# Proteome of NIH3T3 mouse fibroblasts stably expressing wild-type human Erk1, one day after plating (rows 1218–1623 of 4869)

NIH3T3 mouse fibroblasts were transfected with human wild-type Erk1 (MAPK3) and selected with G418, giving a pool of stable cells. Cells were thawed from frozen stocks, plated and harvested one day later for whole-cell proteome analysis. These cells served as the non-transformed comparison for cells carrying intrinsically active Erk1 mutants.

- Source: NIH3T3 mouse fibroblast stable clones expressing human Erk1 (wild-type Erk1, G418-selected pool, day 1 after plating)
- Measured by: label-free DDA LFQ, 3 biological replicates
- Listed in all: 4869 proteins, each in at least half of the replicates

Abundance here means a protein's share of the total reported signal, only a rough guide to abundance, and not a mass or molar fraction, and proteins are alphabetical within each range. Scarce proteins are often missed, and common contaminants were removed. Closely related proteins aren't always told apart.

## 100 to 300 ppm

| Symbol | Description |
| --- | --- |
| Acaa1a/Acaa1b | 3-ketoacyl-CoA thiolase A, peroxisomal |
| Acin1 | Apoptotic chromatin condensation inducer in the nucleus |
| Aco1 | Cytoplasmic aconitate hydratase |
| Acp1 | Low molecular weight phosphotyrosine protein phosphatase |
| Actl6a | Actin-like protein 6A |
| Adrm1 | Proteasomal ubiquitin receptor ADRM1 |
| Akap9 | A-kinase anchor protein 9 |
| Aldh7a1 | Alpha-aminoadipic semialdehyde dehydrogenase |
| Aldh9a1 | 4-trimethylaminobutyraldehyde dehydrogenase |
| Ankfy1 | Rabankyrin-5 |
| Anp32e | Acidic leucine-rich nuclear phosphoprotein 32 family member E |
| Ap1g1 | AP-1 complex subunit gamma-1 |
| Ap1m1 | AP-1 complex subunit mu-1 |
| Ap3b1 | AP-3 complex subunit beta-1 |
| Arf5 | ADP-ribosylation factor 5 |
| Arfgap3 | ADP-ribosylation factor GTPase-activating protein 3 |
| Arl1 | ADP-ribosylation factor-like protein 1 |
| Arl3 | ADP-ribosylation factor-like protein 3 |
| Asap1 | Arf-GAP with SH3 domain, ANK repeat and PH domain-containing protein 1 |
| Baz1b | Tyrosine-protein kinase BAZ1B |
| Brd2 | Bromodomain-containing protein 2 |
| Brix1 | Ribosome biogenesis protein BRX1 homolog |
| Cab39 | Calcium-binding protein 39 |
| Cavin3 | Caveolae-associated protein 3 |
| Cd34 | Hematopoietic progenitor cell antigen CD34 |
| Cisd1 | CDGSH iron-sulfur domain-containing protein 1 |
| Cnbp | CCHC-type zinc finger nucleic acid binding protein |
| Cnpy2 | Protein canopy homolog 2 |
| Cops8 | COP9 signalosome complex subunit 8 |
| Cpne3 | Copine-3 |
| Cpox | Oxygen-dependent coproporphyrinogen-III oxidase, mitochondrial |
| Cpq | Carboxypeptidase Q |
| Cpt2 | Carnitine O-palmitoyltransferase 2, mitochondrial |
| Crkl | Crk-like protein |
| Ddah1 | N(G),N(G)-dimethylarginine dimethylaminohydrolase 1 |
| Dek | Protein DEK |
| Dnaja1 | DnaJ homolog subfamily A member 1 |
| Dnajb4 | DnaJ homolog subfamily B member 4 |
| Dnajc7 | DnaJ homolog subfamily C member 7 |
| Dnajc8 | DnaJ homolog subfamily C member 8 |
| Dync1li2 | Cytoplasmic dynein 1 light intermediate chain 2 |
| Echs1 | Enoyl-CoA hydratase, mitochondrial |
| Efhd2 | EF-hand domain-containing protein D2 |
| Emc1 | ER membrane protein complex subunit 1 |
| Emd | Emerin |
| Erlin2 | Erlin-2 |
| Fhl2 | Four and a half LIM domains protein 2 |
| G3bp2 | Ras GTPase-activating protein-binding protein 2 |
| Gclm | Glutamate--cysteine ligase regulatory subunit |
| Gdi1 | Rab GDP dissociation inhibitor alpha |
| Gfm1 | Elongation factor G, mitochondrial |
| Gigyf2 | GRB10-interacting GYF protein 2 |
| Gnai2 | Guanine nucleotide-binding protein G(i) subunit alpha-2 |
| Gnb2 | Guanine nucleotide-binding protein G(I)/G(S)/G(T) subunit beta-2 |
| Golt1b | Vesicle transport protein GOT1B |
| Gorasp2 | Golgi reassembly-stacking protein 2 |
| Gpc1 | Glypican-1 |
| Hcfc1 | Host cell factor 1 |
| Hells | Lymphocyte-specific helicase |
| Hexb | Beta-hexosaminidase subunit beta |
| Hmga2 | High mobility group protein HMGI-C |
| Hnrnpll | Heterogeneous nuclear ribonucleoprotein L-like |
| Ivd | Isovaleryl-CoA dehydrogenase, mitochondrial |
| Jpt1 | Jupiter microtubule associated homolog 1 |
| Kank2 | KN motif and ankyrin repeat domain-containing protein 2 |
| Kif11 | Kinesin-like protein KIF11 |
| Kif4 | Chromosome-associated kinesin KIF4 |
| Kpna4 | Importin subunit alpha-3 |
| Lbr | Delta(14)-sterol reductase LBR |
| Lman2 | Vesicular integral-membrane protein VIP36 |
| Lmnb2 | Lamin-B2 |
| Lrpap1 | Alpha-2-macroglobulin receptor-associated protein |
| Luc7l2 | Putative RNA-binding protein Luc7-like 2 |
| M6pr | Cation-dependent mannose-6-phosphate receptor |
| Map1a | Microtubule-associated protein 1A |
| Map2k1 | Dual specificity mitogen-activated protein kinase kinase 1 |
| Me2 | NAD-dependent malic enzyme, mitochondrial |
| Mfge8 | Lactadherin |
| Mia2 | Melanoma inhibitory activity protein 2 |
| Mrto4 | mRNA turnover protein 4 homolog |
| Msh2 | DNA mismatch repair protein Msh2 |
| Mta2 | Metastasis-associated protein MTA2 |
| Mtrex | Exosome RNA helicase MTR4 |
| Naa50 | N-alpha-acetyltransferase 50 |
| Nampt | Nicotinamide phosphoribosyltransferase |
| Nifk | MKI67 FHA domain-interacting nucleolar phosphoprotein |
| Nip7 | 60S ribosome subunit biogenesis protein NIP7 homolog |
| Nln | Neurolysin, mitochondrial |
| Nptn | Neuroplastin |
| Oxr1 | Oxidation resistance protein 1 |
| Pafah1b2 | Platelet-activating factor acetylhydrolase IB subunit alpha2 |
| Pak2 | Serine/threonine-protein kinase PAK 2 |
| Parp1 | Poly [ADP-ribose] polymerase 1 |
| Pgrmc2 | Membrane-associated progesterone receptor component 2 |
| Plod2 | Procollagen-lysine,2-oxoglutarate 5-dioxygenase 2 |
| Pmpca | Mitochondrial-processing peptidase subunit alpha |
| Pnn | Pinin |
| Polr2a | DNA-directed RNA polymerase II subunit RPB1 |
| Polr2b | DNA-directed RNA polymerase II subunit RPB2 |
| Ppp3ca | Protein phosphatase 3 catalytic subunit alpha |
| Psap | Prosaposin |
| Ptgfrn | Prostaglandin F2 receptor negative regulator |
| Ptpn11 | Tyrosine-protein phosphatase non-receptor type 11 |
| Ptrh2 | Peptidyl-tRNA hydrolase 2, mitochondrial |
| Rab2a | Ras-related protein Rab-2A |
| Ranbp3 | Ran-binding protein 3 |
| Rheb | GTP-binding protein Rheb |
| Rin1 | Ras and Rab interactor 1 |
| Rnpep | Aminopeptidase B |
| S100a13 | Protein S100-A13 |
| Scfd1 | Sec1 family domain-containing protein 1 |
| Serpine1 | Plasminogen activator inhibitor 1 |
| Sfr1 | Swi5-dependent recombination DNA repair protein 1 homolog |
| Sh3bgrl3 | SH3 domain-binding glutamic acid-rich-like protein 3 |
| Shmt1 | Serine hydroxymethyltransferase, cytosolic |
| Slc16a1 | Monocarboxylate transporter 1 |
| Slc1a5 | Neutral amino acid transporter B(0) |
| Snrnp40 | U5 small nuclear ribonucleoprotein 40 kDa protein |
| Snrpe | Small nuclear ribonucleoprotein E |
| Snrpf | Small nuclear ribonucleoprotein F |
| Snw1 | SNW domain-containing protein 1 |
| Snx12 | Sorting nexin-12 |
| Snx5 | Sorting nexin-5 |
| Son | Protein SON |
| Srp54 | Signal recognition particle subunit SRP54 |
| Ssrp1 | FACT complex subunit SSRP1 |
| Stub1 | E3 ubiquitin-protein ligase CHIP |
| Suclg1 | Succinate--CoA ligase [ADP/GDP-forming] subunit alpha, mitochondrial |
| Supt6h | Transcription elongation factor SPT6 |
| Tbca | Tubulin-specific chaperone A |
| Tbcb | Tubulin-folding cofactor B |
| Tmed9 | Transmembrane emp24 domain-containing protein 9 |
| Tmtc3 | Protein O-mannosyl-transferase TMTC3 |
| Tomm22 | Mitochondrial import receptor subunit TOM22 homolog |
| Triobp | TRIO and F-actin-binding protein |
| Tuba4a | Tubulin alpha-4A chain |
| U2surp | U2 snRNP-associated SURP motif-containing protein |
| Uba3 | NEDD8-activating enzyme E1 catalytic subunit |
| Ube2c | Ubiquitin-conjugating enzyme E2 C |
| Ube2o | (E3-independent) E2 ubiquitin-conjugating enzyme UBE2O |
| Uqcrfs1 | Cytochrome b-c1 complex subunit Rieske, mitochondrial |
| Utp20 | Small subunit processome component 20 homolog |
| Vps29 | Vacuolar protein sorting-associated protein 29 |
| Wnk1 | Serine/threonine-protein kinase WNK1 |

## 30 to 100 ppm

| Gene name | Name |
| --- | --- |
| Abcc1 | Multidrug resistance-associated protein 1 |
| Acads | Short-chain specific acyl-CoA dehydrogenase, mitochondrial |
| Acadsb | Short/branched chain specific acyl-CoA dehydrogenase, mitochondrial |
| Acbd3 | Golgi resident protein GCP60 |
| Adi1 | Acireductone dioxygenase |
| Adpgk | ADP-dependent glucokinase |
| Aebp1 | Adipocyte enhancer-binding protein 1 |
| Agps | Alkyldihydroxyacetonephosphate synthase, peroxisomal |
| Ankrd17 | Ankyrin repeat domain-containing protein 17 |
| Ano6 | Anoctamin-6 |
| Ap2s1 | AP-2 complex subunit sigma |
| Arhgef1 | Rho guanine nucleotide exchange factor 1 |
| Arl8b | ADP-ribosylation factor-like protein 8B |
| Asah1 | Acid ceramidase |
| Atad1 | Outer mitochondrial transmembrane helix translocase |
| Atg3 | Ubiquitin-like-conjugating enzyme ATG3 |
| Atg7 | Ubiquitin-like modifier-activating enzyme ATG7 |
| Atp5me | ATP synthase F(0) complex subunit e, mitochondrial |
| Atp5pf | ATP synthase peripheral stalk subunit F6, mitochondrial |
| Atp6v0d1 | V-type proton ATPase subunit d 1 |
| Bclaf1 | Bcl-2-associated transcription factor 1 |
| Bin1 | Myc box-dependent-interacting protein 1 |
| Bola2 | BolA-like protein 2 |
| Bysl | Bystin |
| Casp3 | Caspase-3 |
| Cbr2 | Carbonyl reductase [NADPH] 2 |
| Ccar1 | Cell division cycle and apoptosis regulator protein 1 |
| Cd2ap | CD2-associated protein |
| Cd81 | CD81 antigen |
| Cep170 | Centrosomal protein of 170 kDa |
| Cfdp1 | Craniofacial development protein 1 |
| Chmp4b | Charged multivesicular body protein 4b |
| Clasp1 | CLIP-associating protein 1 |
| Clptm1 | Putative lipid scramblase CLPTM1 |
| Col12a1 | Collagen alpha-1(XII) chain |
| Colec12 | Collectin-12 |
| Comt | Catechol O-methyltransferase |
| Cops6 | COP9 signalosome complex subunit 6 |
| Cox6c | Cytochrome c oxidase subunit 6C |
| Cpd | Carboxypeptidase D |
| Cpped1 | Serine/threonine-protein phosphatase CPPED1 |
| Cpsf6 | Cleavage and polyadenylation specificity factor subunit 6 |
| Cpsf7 | Cleavage and polyadenylation specificity factor subunit 7 |
| Crnkl1 | Crooked neck-like protein 1 |
| Crot | Peroxisomal carnitine O-octanoyltransferase |
| Crtap | Cartilage-associated protein |
| Cryab | Alpha-crystallin B chain |
| Cryz | Quinone oxidoreductase |
| Csnk2a2 | Casein kinase II subunit alpha' |
| Csnk2b | Casein kinase II subunit beta |
| Ctbp1 | C-terminal-binding protein 1 |
| Cul2 | Cullin-2 |
| Cul5 | Cullin-5 |
| Cyrib | CYFIP-related Rac1 interactor B |
| Dbn1 | Drebrin |
| Ddx27 | Probable ATP-dependent RNA helicase DDX27 |
| Ddx39a | ATP-dependent RNA helicase DDX39A |
| Dhx36 | ATP-dependent DNA/RNA helicase DHX36 |
| Diaph1 | Protein diaphanous homolog 1 |
| Dlg1 | Disks large homolog 1 |
| Dnaja3 | DnaJ homolog subfamily A member 3, mitochondrial |
| Dnajb1 | DnaJ homolog subfamily B member 1 |
| Dnajc10 | DnaJ homolog subfamily C member 10 |
| Dnajc3 | DnaJ homolog subfamily C member 3 |
| Dynll1 | Dynein light chain 1, cytoplasmic |
| Dynlt1 | Dynein light chain Tctex-type 1 |
| Ebna1bp2 | Probable rRNA-processing protein EBP2 |
| Efemp1 | EGF-containing fibulin-like extracellular matrix protein 1 |
| Efl1 | Elongation factor-like GTPase 1 |
| Eif2b2 | Translation initiation factor eIF2B subunit beta |
| Eif2b5 | Translation initiation factor eIF2B subunit epsilon |
| Eps15l1 | Epidermal growth factor receptor substrate 15-like 1 |
| Eps8l2 | Epidermal growth factor receptor kinase substrate 8-like protein 2 |
| Erc1 | ELKS/Rab6-interacting/CAST family member 1 |
| Esyt1 | Extended synaptotagmin-1 |
| Esyt2 | Extended synaptotagmin-2 |
| Exoc4 | Exocyst complex component 4 |
| Faf2 | FAS-associated factor 2 |
| Farp1 | FERM, ARHGEF and pleckstrin domain-containing protein 1 |
| Fech | Ferrochelatase, mitochondrial |
| Fis1 | Mitochondrial fission 1 protein |
| Fkbp5 | Peptidyl-prolyl cis-trans isomerase FKBP5 |
| Flot2 | Flotillin-2 |
| Fnbp1l | Formin-binding protein 1-like |
| Fnta | Protein farnesyltransferase/geranylgeranyltransferase type-1 subunit alpha |
| Gapvd1 | GTPase-activating protein and VPS9 domain-containing protein 1 |
| Gba1 | Lysosomal acid glucosylceramidase |
| Glb1 | Beta-galactosidase |
| Gmds | GDP-mannose 4,6 dehydratase |
| Gnao1 | Guanine nucleotide-binding protein G(o) subunit alpha |
| Gnl3 | Guanine nucleotide-binding protein-like 3 |
| Grb10 | Growth factor receptor-bound protein 10 |
| Grb2 | Growth factor receptor-bound protein 2 |
| Gsta4 | Glutathione S-transferase A4 |
| Gstm5 | Glutathione S-transferase Mu 5 |
| Gtf2i | General transcription factor II-I |
| Gtpbp1 | GTP-binding protein 1 |
| Gys1 | Glycogen [starch] synthase, muscle |
| Hdac1 | Histone deacetylase 1 |
| Heatr3 | HEAT repeat-containing protein 3 |
| Hexa | Beta-hexosaminidase subunit alpha |
| Hgs | Hepatocyte growth factor-regulated tyrosine kinase substrate |
| Hibadh | 3-hydroxyisobutyrate dehydrogenase, mitochondrial |
| Hip1 | Huntingtin-interacting protein 1 |
| Hm13 | Signal peptide peptidase |
| Hmgcs1 | Hydroxymethylglutaryl-CoA synthase, cytoplasmic |
| Hnrnpdl | Heterogeneous nuclear ribonucleoprotein D-like |
| Hnrnpul1 | Heterogeneous nuclear ribonucleoprotein U-like protein 1 |
| Hook3 | Protein Hook homolog 3 |
| Hprt1 | Hypoxanthine-guanine phosphoribosyltransferase |
| Hspa1a/Hspa1b | Heat shock 70 kDa protein 1A |
| Hspb8 | Heat shock protein beta-8 |
| Idi1 | Isopentenyl-diphosphate Delta-isomerase 1 |
| Igbp1 | Immunoglobulin-binding protein 1 |
| Ints7 | Integrator complex subunit 7 |
| Itpa | Inosine triphosphate pyrophosphatase |
| Klc1 | Kinesin light chain 1 |
| Kntc1 | Kinetochore-associated protein 1 |
| Kpna3 | Importin subunit alpha-4 |
| Lamc1 | Laminin subunit gamma-1 |
| Lamtor3 | Ragulator complex protein LAMTOR3 |
| Larp4 | La-related protein 4 |
| Lnpk | Endoplasmic reticulum junction formation protein lunapark |
| Lrrc40 | Leucine-rich repeat-containing protein 40 |
| Lrrc47 | Leucine-rich repeat-containing protein 47 |
| Lsm8 | U6 snRNA-associated Sm-like protein LSm8 |
| Lxn | Latexin |
| Lyar | Cell growth-regulating nucleolar protein |
| Mad2l1 | Mitotic spindle assembly checkpoint protein MAD2A |
| Man2b2 | Epididymis-specific alpha-mannosidase |
| Maoa | Amine oxidase [flavin-containing] A |
| Map2k2 | Dual specificity mitogen-activated protein kinase kinase 2 |
| Mcfd2 | Multiple coagulation factor deficiency protein 2 homolog |
| Mgst3 | Glutathione S-transferase 3, mitochondrial |
| Mon2 | Protein MON2 homolog |
| Mtco2 | Cytochrome c oxidase subunit 2 |
| Myo1b | Unconventional myosin-Ib |
| Nae1 | NEDD8-activating enzyme E1 regulatory subunit |
| Nagk | N-acetyl-D-glucosamine kinase |
| Naxe | NAD(P)H-hydrate epimerase |
| Ncaph | Condensin complex subunit 2 |
| Ncbp1 | Nuclear cap-binding protein subunit 1 |
| Nedd8 | Ubiquitin-like protein NEDD8 |
| Nek7 | Serine/threonine-protein kinase Nek7 |
| Nenf | Neudesin |
| Nmral1 | NmrA-like family domain-containing protein 1 |
| Nop14 | Nucleolar protein 14 |
| Nt5c2 | Cytosolic purine 5'-nucleotidase |
| Nudcd3 | NudC domain-containing protein 3 |
| Nudt5 | ADP-sugar pyrophosphatase |
| Nufip2 | FMR1-interacting protein NUFIP2 |
| Nup107 | Nuclear pore complex protein Nup107 |
| Nup133 | Nuclear pore complex protein Nup133 |
| Nup214 | Nuclear pore complex protein Nup214 |
| Nup62 | Nuclear pore glycoprotein p62 |
| Nxf1 | Nuclear RNA export factor 1 |
| Ogt | UDP-N-acetylglucosamine--peptide N-acetylglucosaminyltransferase 110 kDa subunit |
| Opa1 | Dynamin-like GTPase OPA1, mitochondrial |
| Osbp | Oxysterol-binding protein 1 |
| Oxsr1 | Serine/threonine-protein kinase OSR1 |
| P3h4 | Endoplasmic reticulum protein SC65 |
| Pabpn1 | Polyadenylate-binding protein 2 |
| Palm | Paralemmin-1 |
| Pcmt1 | Protein-L-isoaspartate(D-aspartate) O-methyltransferase |
| Pcnp | PEST proteolytic signal-containing nuclear protein |
| Pcyt1a | Choline-phosphate cytidylyltransferase A |
| Pdcd6 | Programmed cell death protein 6 |
| Pdcl3 | Phosducin-like protein 3 |
| Pfdn2 | Prefoldin subunit 2 |
| Pfdn5 | Prefoldin subunit 5 |
| Pfkp | ATP-dependent 6-phosphofructokinase, platelet type |
| Pgm2 | Phosphopentomutase |
| Pgp | Glycerol-3-phosphate phosphatase |
| Pin1 | Peptidyl-prolyl cis-trans isomerase NIMA-interacting 1 |
| Plcg1 | 1-phosphatidylinositol 4,5-bisphosphate phosphodiesterase gamma-1 |
| Plin2 | Perilipin-2 |
| Plrg1 | Pleiotropic regulator 1 |
| Polr2h | DNA-directed RNA polymerases I, II, and III subunit RPABC3 |
| Ppp2r1b | Serine/threonine-protein phosphatase 2A 65 kDa regulatory subunit A beta isoform |
| Ppp5c | Serine/threonine-protein phosphatase 5 |
| Prc1 | Protein regulator of cytokinesis 1 |
| Prmt5 | Protein arginine N-methyltransferase 5 |
| Prps1 | Ribose-phosphate pyrophosphokinase 1 |
| Prrc1 | Protein PRRC1 |
| Psme1 | Proteasome activator complex subunit 1 |
| Psme2 | Proteasome activator complex subunit 2 |
| Ptcd1 | Pentatricopeptide repeat-containing protein 1, mitochondrial |
| Ptpa | Serine/threonine-protein phosphatase 2A activator |
| Pycr2 | Pyrroline-5-carboxylate reductase 2 |
| Pycr3 | Pyrroline-5-carboxylate reductase 3 |
| Qdpr | Dihydropteridine reductase |
| Qki | KH domain-containing RNA-binding protein QKI |
| Rab8a | Ras-related protein Rab-8A |
| Rasa3 | Ras GTPase-activating protein 3 |
| Rbm28 | RNA-binding protein 28 |
| Rcn2 | Reticulocalbin-2 |
| Rer1 | Protein RER1 |
| Rexo2 | Oligoribonuclease, mitochondrial |
| Rpa3 | Replication protein A 14 kDa subunit |
| Safb | Scaffold attachment factor B1 |
| Samhd1 | Deoxynucleoside triphosphate triphosphohydrolase SAMHD1 |
| Sap18 | Histone deacetylase complex subunit SAP18 |
| Scyl1 | N-terminal kinase-like protein |
| Septin5 | Septin-5 |
| Serpinf1 | Pigment epithelium-derived factor |
| Sh3glb1 | Endophilin-B1 |
| Slc25a13 | Electrogenic aspartate/glutamate antiporter SLC25A13, mitochondrial |
| Slc38a2 | Sodium-coupled neutral amino acid symporter 2 |
| Slc7a1 | High affinity cationic amino acid transporter 1 |
| Smu1 | WD40 repeat-containing protein SMU1 |
| Snap23 | Synaptosomal-associated protein 23 |
| Snap29 | Synaptosomal-associated protein 29 |
| Snrpb2 | U2 small nuclear ribonucleoprotein B'' |
| Sntb2 | Beta-2-syntrophin |
| Snx4 | Sorting nexin-4 |
| Snx6 | Sorting nexin-6 |
| Spag7 | Sperm-associated antigen 7 |
| Spart | Spartin |
| Spcs2 | Signal peptidase complex subunit 2 |
| Srpra | Signal recognition particle receptor subunit alpha |
| Srsf5 | Serine/arginine-rich splicing factor 5 |
| Ssbp1 | Single-stranded DNA-binding protein, mitochondrial |
| Ssr4 | Translocon-associated protein subunit delta |
| Stk10 | Serine/threonine-protein kinase 10 |
| Stoml2 | Stomatin-like protein 2, mitochondrial |
| Strn3 | Striatin-3 |
| Stt3b | Dolichyl-diphosphooligosaccharide--protein glycosyltransferase subunit STT3B |
| Stxbp1 | Syntaxin-binding protein 1 |
| Syap1 | Synapse-associated protein 1 |
| Tbl1xr1 | F-box-like/WD repeat-containing protein TBL1XR1 |
| Tecr | Very-long-chain enoyl-CoA reductase |
| Tmem109 | Voltage-gated monoatomic cation channel TMEM109 |
| Tmpo | Lamina-associated polypeptide 2, isoforms alpha/zeta |
| Tnpo3 | Transportin-3 |
| Tom1 | Target of Myb1 membrane trafficking protein |
| Tomm34 | Mitochondrial import receptor subunit TOM34 |
| Tpp1 | Tripeptidyl-peptidase 1 |
| Tpx2 | Targeting protein for Xklp2 |
| Trim47 | E3 ubiquitin-protein ligase TRIM47 |
| Tsg101 | Tumor susceptibility gene 101 protein |
| Tspo | Translocator protein |
| Tsr1 | Pre-rRNA-processing protein TSR1 homolog |
| Tubg1/Tubg2 | Tubulin gamma-1 chain |
| Ubap2 | Ubiquitin-associated protein 2 |
| Ube3a | Ubiquitin-protein ligase E3A |
| Ube4b | Ubiquitin conjugation factor E4 B |
| Ubqln1 | Ubiquilin-1 |
| Ubxn4 | UBX domain-containing protein 4 |
| Uchl3/Uchl4 | Ubiquitin carboxyl-terminal hydrolase isozyme L3 |
| Uqcr10 | Cytochrome b-c1 complex subunit 9 |
| Usp15 | Ubiquitin carboxyl-terminal hydrolase 15 |
| Usp39 | Ubiquitin carboxyl-terminal hydrolase 39 |
| Usp4 | Ubiquitin carboxyl-terminal hydrolase 4 |
| Vamp8 | Vesicle-associated membrane protein 8 |
| Vasp | Vasodilator-stimulated phosphoprotein |
| Vps26b | Vacuolar protein sorting-associated protein 26B |
| Vps4b | Vacuolar protein sorting-associated protein 4B |
| Vwa8 | von Willebrand factor A domain-containing protein 8 |
| Xpot | Exportin-T |
| Zc3h15 | Zinc finger CCCH domain-containing protein 15 |
| Znf207 | BUB3-interacting and GLEBS motif-containing protein ZNF207 |
| Zpr1 | Zinc finger protein ZPR1 |